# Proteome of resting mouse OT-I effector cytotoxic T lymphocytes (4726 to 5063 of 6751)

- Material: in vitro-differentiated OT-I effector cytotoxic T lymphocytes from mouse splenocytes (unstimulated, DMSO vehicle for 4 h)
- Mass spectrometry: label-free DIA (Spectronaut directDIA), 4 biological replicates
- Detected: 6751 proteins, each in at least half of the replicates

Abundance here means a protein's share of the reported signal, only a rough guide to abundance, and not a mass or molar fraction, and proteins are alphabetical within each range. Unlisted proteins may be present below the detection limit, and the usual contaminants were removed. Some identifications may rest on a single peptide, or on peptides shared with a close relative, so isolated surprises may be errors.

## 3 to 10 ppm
- Mitochondrial potassium channel ATP-binding subunit (Abcb8) [Q9CXJ4]
- Putative protein-lysine deacylase ABHD14B (Abhd14b) [Q8VCR7]
- Phosphatidylserine lipase ABHD16A (Abhd16a) [Q9Z1Q2]
- Lysophosphatidic acid phosphatase type 6 (Acp6) [Q8BP40]
- Actin-related protein 8 (Actr8) [Q8R2S9]
- Ferroptosis suppressor protein 1 (Aifm2) [Q8BUE4]
- A-kinase anchor protein 8-like (Akap8l) [Q9R0L7]
- Probable RNA/DNA demethylase ALKBH6 (Alkbh6) [Q8K2U2]
- Ankyrin repeat domain-containing protein 46 (Ankrd46) [Q8BTZ5]
- AT-rich interactive domain-containing protein 3A (Arid3a) [Q62431]
- ADP-ribosylation factor-like protein 6-interacting protein 4 (Arl6ip4) [Q9JM93]
- Arrestin-C (Arr3) [Q9EQP6]
- Histone chaperone ASF1A (Asf1a) [Q9CQE6]
- Cyclic AMP-dependent transcription factor ATF-1 (Atf1) [P81269]
- Autophagy-related protein 2 homolog B (Atg2b) [Q80XK6]
- Potassium-transporting ATPase alpha chain 2 (Atp12a) [Q9Z1W8]
- Calcium-transporting ATPase type 2C member 1 (Atp2c1) [Q80XR2]
- ATP synthase mitochondrial F1 complex assembly factor 1 (Atpaf1) [Q811I0]
- Biogenesis of lysosome-related organelles complex 1 subunit 3 (Bloc1s3) [Q5U5M8]
- Biogenesis of lysosome-related organelles complex 1 subunit 6 (Bloc1s6) [Q9R0C0]
- BCL2/adenovirus E1B 19 kDa protein-interacting protein 3 (Bnip3) [O55003]
- BolA-like protein 3 (Bola3) [Q8CEI1]
- Serine hydrolase BPHL (Bphl) [Q8R164]
- Bromodomain-containing protein 8 (Brd8) [Q8R3B7]
- Biotinidase (Btd) [Q8CIF4]
- Calcium/calmodulin-dependent protein kinase kinase 2 (Camkk2) [Q8C078]
- Calcium-regulated heat stable protein 1 (Carhsp1) [Q9CR86]
- Caspase-2 (Casp2) [P29594]
- E3 SUMO-protein ligase CBX4 (Cbx4) [O55187]
- Coiled-coil and C2 domain-containing protein 1A (Cc2d1a) [Q8K1A6]
- Coiled-coil domain-containing protein 127 (Ccdc127) [Q3TC33]
- Coiled-coil domain-containing protein 97 (Ccdc97) [Q9DBT3]
- G1/S-specific cyclin-D2 (Ccnd2) [P30280]
- Cyclin-Y (Ccny) [Q8BGU5]
- C-C chemokine receptor type 4 (Ccr4) [P51680]
- Natural killer cell receptor 2B4 (Cd244) [Q07763]
- Leukocyte antigen CD37 (Cd37) [Q61470]
- T-cell differentiation antigen CD6 (Cd6) [Q61003]
- Anaphase-promoting complex subunit CDC26 (Cdc26) [Q99JP4]
- Histone H3-like centromeric protein A (Cenpa) [O35216]
- Centrosomal protein 192 (Cep192) [E9Q4Y4]
- Centrosomal protein 43 (Cep43) [Q66JX5]
- Ceramide synthase 6 (Cers6) [Q8C172]
- Charged multivesicular body protein 2b (Chmp2b) [Q8BJF9]
- Cytosolic iron-sulfur assembly component 2A (Ciao2a) [Q9DCL2]
- Cyclin-dependent kinases regulatory subunit 1 (Cks1b) [P61025]
- CCR4-NOT transcription complex subunit 6-like (Cnot6l) [Q8VEG6]
- Protein canopy homolog 4 (Cnpy4) [Q8BQ47]
- COMM domain-containing protein 1 (Commd1) [Q8K4M5]
- COMM domain-containing protein 7 (Commd7) [Q8BG94]
- COMM domain-containing protein 9 (Commd9) [Q8K2Q0]
- Cytochrome c oxidase subunit 7B, mitochondrial (Cox7b) [P56393]
- Protein cereblon (Crbn) [Q8C7D2]
- DALR anticodon-binding domain-containing protein 3 (Dalrd3) [Q6PJN8]
- dCTP pyrophosphatase 1 (Dctpp1) [Q9QY93]
- DENN domain-containing protein 10 (Dennd10) [Q9D8N2]
- Decreased expression in renal and prostate cancer protein (Derpc) [P0CG14]
- DnaJ homolog subfamily B member 4 (Dnajb4) [Q9D832]
- DnaJ homolog subfamily C member 17 (Dnajc17) [Q91WT4]
- Mitochondrial import inner membrane translocase subunit TIM14 (Dnajc19) [Q9CQV7]
- Protein dpy-30 homolog (Dpy30) [Q99LT0]
- Ribonuclease 3 (Drosha) [Q5HZJ0]
- D-aminoacyl-tRNA deacylase 2 (Dtd2) [Q8BHA3]
- tRNA-dihydrouridine(20) synthase [NAD(P)+]-like (Dus2) [Q9D7B1]
- Receptor-binding cancer antigen expressed on SiSo cells (Ebag9) [Q9D0V7]
- Protein ecdysoneless homolog (Ecd) [Q9CS74]
- Protein ECT2 (Ect2) [Q07139]
- Early estrogen-induced gene 1 protein (Eeig1) [Q78T81]
- AHNAK nucleoprotein 2 (F7CVJ5)
- FAS-associated death domain protein (Fadd) [Q61160]
- F-box only protein 28 (Fbxo28) [Q8BIG4]
- F-box only protein 38 (Fbxo38) [Q8BMI0]
- F-box only protein 4 (Fbxo4) [Q8CHQ0]
- F-box only protein 6 (Fbxo6) [Q9QZN4]
- F-box only protein 7 (Fbxo7) [Q3U7U3]
- Ferredoxin-2, mitochondrial (Fdx2) [Q9CPW2]
- Peptidyl-prolyl cis-trans isomerase FKBP11 (Fkbp11) [Q9D1M7]
- Protein farnesyltransferase subunit beta (Fntb) [Q8K2I1]
- Forkhead box protein O1 (Foxo1) [Q9R1E0]
- Folylpolyglutamate synthase, mitochondrial (Fpgs) [P48760]
- Frataxin, mitochondrial (Fxn) [O35943]
- Glucose-6-phosphatase 3 (G6pc3) [Q6NSQ9]
- Large ribosomal subunit protein mL64 (Gadd45gip1) [Q9CR59]
- GRIP and coiled-coil domain-containing protein 1 (Gcc1) [Q9D4H2]
- Golgi phosphoprotein 3-like (Golph3l) [Q8R088]
- G patch domain-containing protein 1 (Gpatch1) [Q9DBM1]
- G-protein coupled receptor 68 (Gpr68) [Q8BFQ3]
- Histone H2AX (H2ax) [P27661]
- Host cell factor 2 (Hcfc2) [Q9D968]
- HECT and RLD domain-containing E3 ubiquitin protein ligase family member 1 (Herc1) [E9PZP8]
- High mobility group protein 20A (Hmg20a) [Q9DC33]
- BLOC-2 complex member HPS6 (Hps6) [Q8BLY7]
- Heparanase (Hpse) [Q6YGZ1]
- HCLS1-binding protein 3 (Hs1bp3) [Q3TC93]
- Heparan sulfate 2-O-sulfotransferase 1 (Hs2st1) [Q8R3H7]
- Heat shock factor protein 1 (Hsf1) [P38532]
- Interleukin-17B (Il17b) [Q9QXT6]
- Protein IMPACT (Impact) [O55091]
- Integrator complex subunit 15 (Ints15) [Q8BGA7]
- Iron-sulfur cluster assembly enzyme ISCU (Iscu) [Q9D7P6]
- Ubiquitin-like protein ISG15 (Isg15) [Q64339]
- Integrin alpha-4 (Itga4) [Q00651]
- Katanin p60 ATPase-containing subunit A1 (Katna1) [Q9WV86]
- E3 ubiquitin-protein ligase KCMF1 (Kcmf1) [Q80UY2]
- Lysine-specific demethylase 6A (Kdm6a) [O70546]
- Lysine-specific demethylase 6B (Kdm6b) [Q5NCY0]
- Kinesin-like protein KIF20B (Kif20b) [Q80WE4]
- Kelch-like protein 9 (Klhl9) [Q6ZPT1]
- NKG2-D type II integral membrane protein (Klrk1) [O54709]
- Histone-lysine N-methyltransferase 2D (Kmt2d) [Q6PDK2]
- Histone-lysine N-methyltransferase KMT5C (Kmt5c) [Q6Q783]
- L-2-hydroxyglutarate dehydrogenase, mitochondrial (L2hgdh) [Q91YP0]
- Laminin subunit alpha-3 (Lama3) [Q61789]
- Galectin-related protein (Lgalsl) [Q8VED9]
- Leukocyte immunoglobulin-like receptor subfamily B member 4A (Lilrb4a) [Q64281]
- VIP36-like protein (Lman2l) [P59481]
- Ligand-dependent nuclear receptor-interacting factor 1 (Lrif1) [Q8CDD9]
- Leucine zipper transcription factor-like protein 1 (Lztfl1) [Q9JHQ5]
- Amine oxidase [flavin-containing] A (Maoa) [Q64133]
- Dual specificity mitogen-activated protein kinase kinase 6 (Map2k6) [P70236]
- Mitogen-activated protein kinase kinase kinase 4 (Map3k4) [O08648]
- Mitogen-activated protein kinase kinase kinase kinase 4 (Map4k4) [P97820]
- E3 ubiquitin-protein ligase MARCHF5 (Marchf5) [Q3KNM2]
- Myristoylated alanine-rich C-kinase substrate (Marcks) [P26645]
- Mediator of RNA polymerase II transcription subunit 28 (Med28) [Q920D3]
- N(6)-adenosine-methyltransferase non-catalytic subunit METTL14 (Mettl14) [Q3UIK4]
- tRNA N(3)-cytidine methyltransferase METTL6 (Mettl6) [Q8BVH9]
- Calcium uptake protein 2, mitochondrial (Micu2) [Q8CD10]
- ELM2 and Myb/SANT-like domain-containing 1 (Mideas) [E9Q2I4]
- Multiple inositol polyphosphate phosphatase 1 (Minpp1) [Q9Z2L6]
- MIT domain-containing protein 1 (Mitd1) [Q8VDV8]
- Target of rapamycin complex subunit LST8 (Mlst8) [Q9DCJ1]
- Multiple myeloma tumor-associated protein 2 homolog (Mmtag2) [Q99LX5]
- Motile sperm domain-containing protein 2 (Mospd2) [Q9CWP6]
- DNA-3-methyladenine glycosylase (Mpg) [Q04841]
- M-phase phosphoprotein 8 (Mphosph8) [Q3TYA6]
- M-phase-specific PLK1-interacting protein (Mplkip) [Q9D011]
- Maestro heat-like repeat-containing protein family member 1 (Mroh1) [E0CZ22]
- Large ribosomal subunit protein bL20m (Mrpl20) [Q9CQL4]
- Large ribosomal subunit protein bL27m (Mrpl27) [Q99N92]
- Large ribosomal subunit protein mL66 (Mrps18a) [Q99N85]
- Small ribosomal subunit protein mS33 (Mrps33) [Q9D2R8]
- Myocardin-related transcription factor A (Mrtfa) [Q8K4J6]
- DNA mismatch repair protein Msh3 (Msh3) [P13705]
- Mitochondrial ribosome-associated GTPase 1 (Mtg1) [Q8R2R6]
- 5-formyltetrahydrofolate cyclo-ligase (Mthfs) [Q9D110]
- Translation initiation factor IF-2, mitochondrial (Mtif2) [Q91YJ5]
- NADH-ubiquinone oxidoreductase chain 4 (Mtnd4) [P03911]
- H/ACA ribonucleoprotein complex non-core subunit NAF1 (Naf1) [Q3UMQ8]
- N-acylneuraminate-9-phosphatase (Nanp) [Q9CPT3]
- Nuclear receptor coactivator 3 (Ncoa3) [O09000]
- NADH dehydrogenase [ubiquinone] 1 alpha subcomplex assembly factor 4 (Ndufaf4) [Q9D1H6]
- Adaptin ear-binding coat-associated protein 1 (Necap1) [Q9CR95]
- Nuclear envelope integral membrane protein 1 (Nemp1) [Q6ZQE4]
- Sialidase-1 (Neu1) [O35657]
- Nuclear factor related to kappa-B-binding protein (Nfrkb) [Q6PIJ4]
- Nuclear transcription factor, X-box-binding-like 1 (Nfxl1) [E9Q8I7]
- Protein Niban 2 (Niban2) [Q8R1F1]
- Nucleolar protein 12 (Nol12) [Q8BG17]
- Nucleolar MIF4G domain-containing protein 1 (Nom1) [Q3UFM5]
- Nuclear receptor 2C2-associated protein (Nr2c2ap) [Q3TV70]
- Non-structural maintenance of chromosomes element 3 homolog (Nsmce3) [Q9CPR8]
- Uridine diphosphate glucose pyrophosphatase NUDT14 (Nudt14) [Q9D142]
- Prolyl 3-hydroxylase OGFOD1 (Ogfod1) [Q3U0K8]
- Oxysterol-binding protein-related protein 2 (Osbpl2) [Q8BX94]
- Oxidation resistance protein 1 (Oxr1) [Q4KMM3]
- Overexpressed in colon carcinoma 1 protein homolog (P0C913)
- Phosphoprotein associated with glycosphingolipid-enriched microdomains 1 (Pag1) [Q3U1F9]
- 4'-phosphopantetheine phosphatase (Pank4) [Q80YV4]
- Presenilin-associated rhomboid-like protein, mitochondrial (Parl) [Q5XJY4]
- Protein PAXX (Paxx) [Q8K0Y7]
- Peroxisomal membrane protein PEX13 (Pex13) [Q9D0K1]
- Peroxisomal ATPase PEX6 (Pex6) [Q99LC9]
- Profilin-2 (Pfn2) [Q9JJV2]
- PHD finger protein 23 (Phf23) [Q8BSN5]
- PHD and RING finger domain-containing protein 1 (Phrf1) [A6H619]
- Phytanoyl-CoA dioxygenase, peroxisomal (Phyh) [O35386]
- GPI alpha-1,2-mannosyltransferase 3 (Pigb) [Q9JJQ0]
- Protein PIMREG (Pimreg) [Q8BFY7]
- Phosphatidylinositol 5-phosphate 4-kinase type-2 beta (Pip4k2b) [Q80XI4]
- Phosphatidylserine decarboxylase proenzyme, mitochondrial (Pisd) [Q8BSF4]
- Pleckstrin homology domain-containing family F member 2 (Plekhf2) [Q91WB4]
- Phosphomannomutase 1 (Pmm1) [O35621]
- Mismatch repair endonuclease PMS2 (Pms2) [P54279]
- Probable thioesterase PNKD (Pnkd) [Q69ZP3]
- Pyridoxine-5'-phosphate oxidase (Pnpo) [Q91XF0]
- GDP-fucose protein O-fucosyltransferase 2 (Pofut2) [Q8VHI3]
- DNA-directed RNA polymerase II subunit RPB11 (Polr2j) [O08740]
- Ribonuclease P protein subunit p29 (Pop4) [Q9CR08]
- Serine/threonine-protein phosphatase with EF-hands 2 (Ppef2) [O35385]
- Serine/threonine-protein phosphatase 2A 55 kDa regulatory subunit B delta isoform (Ppp2r2d) [Q925E7]
- Lysosomal thioesterase PPT2 (Ppt2) [O35448]
- Papillary Renal Cell carcinoma (Translocation-associated) (Prcc) [Q9EQC8]
- Protein kinase C beta type (Prkcb) [P68404]
- Proteasome subunit beta type-5 (Psmb5) [O55234]
- N-acetyltaurine hydrolase (Pter) [Q60866]
- Protein tyrosine phosphatase type IVA 2 (Ptp4a2) [O70274]
- Receptor-type tyrosine-protein phosphatase epsilon (Ptpre) [P49446]
- tRNA pseudouridine(38/39) synthase (Pus3) [Q9JI38]
- UPF0461 protein C5orf24 homolog (Q80X32)
- Uncharacterized protein KIAA1143 homolog (Q8K039)
- R3H and coiled-coil domain-containing protein 1 (R3hcc1) [Q8BSI6]
- Ras-related protein Rab-22A (Rab22a) [P35285]
- Ras-related protein Rab-43 (Rab43) [Q8CG50]
- Rab5 GDP/GTP exchange factor (Rabgef1) [Q9JM13]
- Rab-like protein 3 (Rabl3) [Q9D4V7]
- Helicase ARIP4 (Rad54l2) [Q99NG0]
- Ras-related protein Ral-B (Ralb) [Q9JIW9]
- Ran-binding protein 10 (Ranbp10) [Q6VN19]
- Retinoblastoma-like protein 2 (Rbl2) [Q64700]
- Rho-related GTP-binding protein RhoH (Rhoh) [Q9D3G9]
- Serine/threonine-protein kinase RIO2 (Riok2) [Q9CQS5]
- E3 ubiquitin-protein ligase RLIM (Rlim) [Q9WTV7]
- E3 ubiquitin-protein ligase RMND5A (Rmnd5a) [Q80YQ8]
- RING finger protein 214 (Rnf214) [Q8BFU3]
- Retinitis pigmentosa 9 protein homolog (rp9) [P97762]
- Ribonuclease P protein subunit p25-like protein (Rpp25l) [Q99JH1]
- Protein S100-A1 (S100a1) [P56565]
- Sacsin (Sacs) [Q9JLC8]
- Histone deacetylase complex subunit SAP30 (Sap30) [O88574]
- Secretory carrier-associated membrane protein 1 (Scamp1) [Q8K021]
- Secretory carrier-associated membrane protein 4 (Scamp4) [Q9JKV5]
- Protein SCO1 homolog, mitochondrial (Sco1) [Q5SUC9]
- Splicing regulator SDE2 (Sde2) [Q8K1J5]
- Succinate dehydrogenase assembly factor 2, mitochondrial (Sdhaf2) [Q8C6I2]
- Selenocysteine insertion sequence-binding protein 2 (Secisbp2) [Q3U1C4]
- Sentrin-specific protease 1 (Senp1) [P59110]
- Sentrin-specific protease 7 (Senp7) [Q8BUH8]
- Histone-lysine N-methyltransferase SETDB1 (Setdb1) [O88974]
- Suppressor of IKBKE 1 (Sike1) [Q9CPR7]
- SIN3-HDAC complex-associated factor (Sinhcaf) [Q8C8M1]
- NAD-dependent protein deacylase sirtuin-6 (Sirt6) [P59941]
- SKA complex subunit 3 (Ska3) [Q8C263]
- Src-like-adapter 2 (Sla2) [Q8R4L0]
- UDP-galactose translocator (Slc35a2) [Q9R0M8]
- GDP-fucose transporter 1 (Slc35c1) [Q8BLX4]
- Metal cation symporter ZIP14 (Slc39a14) [Q75N73]
- Sugar transporter SWEET1 (Slc50a1) [Q9CXK4]
- Mothers against decapentaplegic homolog 3 (Smad3) [Q8BUN5]
- Stromal membrane-associated protein 1 (Smap1) [Q91VZ6]
- SWI/SNF-related matrix-associated actin-dependent regulator of chromatin subfamily A member 2 (Smarca2) [Q6DIC0]
- Beta-2-syntrophin (Sntb2) [Q61235]
- Sperm-associated antigen 5 (Spag5) [Q7TME2]
- Spermatogenesis-associated serine-rich protein 2 (Spats2) [Q8K1N4]
- Spindlin-1 (Spin1) [Q61142]
- Serum response factor-binding protein 1 (Srfbp1) [Q9CZ91]
- Microtubule nucleation factor SSNA1 (Ssna1) [Q9JJ94]
- CMP-N-acetylneuraminate-beta-galactosamide-alpha-2,3-sialyltransferase 4 (St3gal4) [Q91Y74]
- Beta-galactoside alpha-2,6-sialyltransferase 1 (St6gal1) [Q64685]
- Steryl-sulfatase (Sts) [P50427]
- Syntaxin-18 (Stx18) [Q8VDS8]
- STAGA complex 65 subunit gamma (Supt7l) [Q9CZV5]
- DNA repair protein SWI5 homolog (Swi5) [Q8K3D3]
- Nesprin-1 (Syne1) [Q6ZWR6]
- Synaptotagmin-like protein 2 (Sytl2) [Q99N50]
- Transcription initiation factor TFIID subunit 8 (Taf8) [Q9EQH4]
- RISC-loading complex subunit TARBP2 (Tarbp2) [P97473]
- Protein TASOR (Tasor) [Q69ZR9]
- Deoxyribonuclease TATDN1 (Tatdn1) [Q6P8M1]
- TATA-box-binding protein (Tbp) [P29037]
- T-box transcription factor TBX21 (Tbx21) [Q9JKD8]
- Transcription elongation factor, mitochondrial (Tefm) [Q5SSK3]
- Telomeric repeat-binding factor 1 (Terf1) [P70371]
- Testis-expressed protein 264 homolog (Tex264) [E9Q137]
- THAP domain-containing protein 11 (Thap11) [Q9JJD0]
- Mitochondrial import inner membrane translocase subunit Tim21 (Timm21) [Q8CCM6]
- Mitochondrial import inner membrane translocase subunit Tim22 (Timm22) [Q9CQ85]
- Mitochondrial import inner membrane translocase subunit Tim8 B (Timm8b) [P62077]
- Serine/threonine-protein kinase tousled-like 2 (Tlk2) [O55047]
- Transmembrane protein 205 (Tmem205) [Q91XE8]
- Transmembrane protein 230 (Tmem230) [Q8CIB6]
- Transmembrane protein with metallophosphoesterase domain (Tmppe) [D3Z286]
- TNFAIP3-interacting protein 2 (Tnip2) [Q99JG7]
- Mitochondrial import receptor subunit TOM20 homolog (Tomm20) [Q9DCC8]
- Tripartite motif-containing protein 12A (Trim12a) [Q99PQ1]
- Tripartite motif-containing protein 14 (Trim14) [Q8BVW3]
- Zinc finger protein RFP (Trim27) [Q62158]
- E3 ubiquitin-protein ligase TRIM34A (Trim34a) [Q99PP6]
- Activating signal cointegrator 1 (Trip4) [Q9QXN3]
- tRNA dimethylallyltransferase (Trit1) [Q80UN9]
- tRNA-splicing endonuclease subunit Sen34 (Tsen34) [Q8BMZ5]
- tRNA-splicing endonuclease subunit Sen54 (Tsen54) [Q8C2A2]
- Thiosulfate sulfurtransferase/rhodanese-like domain-containing protein 3 (Tstd3) [Q9D0B5]
- Tetratricopeptide repeat protein 7A (Ttc7a) [Q8BGB2]
- Transcription termination factor 1 (Ttf1) [Q62187]
- Tubulin beta-4A chain (Tubb4a) [Q9D6F9]
- UDP-N-acetylhexosamine pyrophosphorylase (Uap1) [Q91YN5]
- Ubiquitin-ribosomal protein eL40 fusion protein (Uba52) [P62984]
- Ubiquitin-conjugating enzyme E2 E1 (Ube2e1) [P52482]
- Ceramide glucosyltransferase (Ugcg) [O88693]
- Ubiquinol-cytochrome c reductase complex assembly factor 1 (Uqcc1) [Q9CWU6]
- Cytochrome b-c1 complex subunit 10 (Uqcr11) [Q9CPX8]
- Upstream stimulatory factor 2 (Usf2) [Q64705]
- Vesicle-associated membrane protein 7 (Vamp7) [P70280]
- Protein N-lysine methyltransferase METTL21D (Vcpkmt) [Q8C436]
- Vitamin K epoxide reductase complex subunit 1 (Vkorc1) [Q9CRC0]
- Vacuole membrane protein 1 (Vmp1) [Q99KU0]
- Vacuolar protein sorting-associated protein 33A (Vps33a) [Q9D2N9]
- Vacuolar protein sorting-associated protein 41 homolog (Vps41) [Q5KU39]
- WW domain-binding protein 4 (Wbp4) [Q61048]
- WD repeat-containing protein 81 (Wdr81) [Q5ND34]
- WD repeat domain-containing protein 83 (Wdr83) [Q9DAJ4]
- NEDD4-like E3 ubiquitin-protein ligase WWP1 (Wwp1) [Q8BZZ3]
- Zinc finger and BTB domain-containing protein 32 (Zbtb32) [Q9JKD9]
- Palmitoyltransferase ZDHHC13 (Zdhhc13) [Q9CWU2]
- Zinc finger E-box-binding homeobox 1 (Zeb1) [Q64318]
- AN1-type zinc finger protein 2B (Zfand2b) [Q91X58]
- Zinc finger protein 143 (Znf143) [O70230]
- Zinc finger SWIM domain-containing protein 8 (Zswim8) [Q3UHH1]

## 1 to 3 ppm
- ATP-dependent translocase ABCB1 (Abcb1b) [P06795]
- Acyl-CoA-binding domain-containing protein 6 (Acbd6) [Q9D061]
- Activin receptor type-1-like (Acvrl1) [Q61288]
- Dol-P-Man:Man(5)GlcNAc(2)-PP-Dol alpha-1,3-mannosyltransferase (Alg3) [Q8K2A8]
- Protein angel homolog 2 (Angel2) [Q8K1C0]
- Rho GTPase-activating protein 5 (Arhgap5) [P97393]
- Coiled-coil domain-containing protein 167 (Ccdc167) [Q9D162]
- Cytoskeleton-associated protein 2-like (Ckap2l) [Q7TS74]
- C-X-C chemokine receptor type 4 (Cxcr4) [P70658]
- Endosome/lysosome-associated apoptosis and autophagy regulator 1 (Elapor1) [A2AFS3]
- GDP-D-glucose phosphorylase 1 (Gdpgp1) [Q3TLS3]
- GPN-loop GTPase 3 (Gpn3) [Q9D3W4]
- H-2 class II histocompatibility antigen, A beta chain (H2-Ab1) [P14483]
- Hydroxyacylglutathione hydrolase, mitochondrial (Hagh) [Q99KB8]
- HAUS augmin-like complex subunit 7 (Haus7) [Q8BKT8]
- INO80 complex subunit C (Ino80c) [Q8BHA0]
- Lysine-rich nucleolar protein 1 (Knop1) [Q9Z2Q2]
- U6 snRNA-associated Sm-like protein LSm1 (Lsm1) [Q8VC85]
- Mitochondrial pyruvate carrier 1 (Mpc1) [P63030]
- Large ribosomal subunit protein mL42 (Mrpl42) [Q9CPV3]
- Nucleoside diphosphate kinase homolog 7 (Nme7) [Q9QXL8]
- NOP protein chaperone 1 (Nopchap1) [Q9CX66]
- Inactive ubiquitin thioesterase OTULINL (Otulinl) [Q3TVP5]
- Proton-activated chloride channel (Pacc1) [Q9D771]
- Scavenger receptor class B member 1 (Scarb1) [Q61009]
- Msx2-interacting protein (Spen) [Q62504]
- Transcription intermediary factor 1-alpha (Trim24) [Q64127]
- UV radiation resistance-associated protein (Uvrag) [Q8K245]
- Zinc finger protein 280D (Znf280d) [Q68FE8]